# kbl 8-amino-7-oxononanoate synthase 1, Bacillus subtilis

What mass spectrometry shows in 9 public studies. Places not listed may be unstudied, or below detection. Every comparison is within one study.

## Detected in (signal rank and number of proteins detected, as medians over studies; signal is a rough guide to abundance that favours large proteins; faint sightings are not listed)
- cultured cells — #520 of 1700 (6 studies, 250 to 850)
- spores — #680 of 1300 (1 study)
- spores and germinating cells — #780 of 1500 (1 study)
- pellicle biofilm — #1400 of 2500 (1 study)

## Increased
- transition phase vs late exponential phase, wild type, in Bacillus subtilis 168 cells grown in LB: 8.9x (n=4)
- transition phase vs late exponential phase, ymcA deletion, in Bacillus subtilis 168 cells grown in LB: 7x (n=4)
- transition phase vs late exponential phase, (p)ppGpp0 mutant, in Bacillus subtilis 168 cells grown in LB: 4.4x (n=4)
- transition phase vs late exponential phase, (p)ppGpp0 ymcA double mutant, in Bacillus subtilis 168 cells grown in LB: 5.2x (n=4)

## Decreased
- ymcA deletion vs (p)ppGpp0 parent, late exponential phase, in Bacillus subtilis 168 cells grown in LB: 2x (n=4)
- 20 h vs 8 h of biofilm growth, in pellicle biofilm of Bacillus subtilis NCIB 3610: 1.5x (n=3)